# Probable mitochondrial 2-oxodicarboxylate carrier (SPAC328.09), Schizosaccharomyces pombe

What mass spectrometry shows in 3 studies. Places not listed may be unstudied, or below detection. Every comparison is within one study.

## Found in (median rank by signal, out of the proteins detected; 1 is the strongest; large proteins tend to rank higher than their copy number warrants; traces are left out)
  cultured cells; rank 1300 of 3000 (2 studies, 1000 to 1500)

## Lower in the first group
  Schizosaccharomyces pombe whole-cell lysates | phosphate-free medium for 4 h vs before starvation | 1.4x
  Schizosaccharomyces pombe whole-cell lysates | phosphate-free medium for 8 h vs before starvation | 2x
  Schizosaccharomyces pombe whole-cell lysates | phosphate-free medium for 12 h vs before starvation | 2x
  Schizosaccharomyces pombe whole-cell lysates | phosphate-free medium for 24 h vs before starvation | 2.1x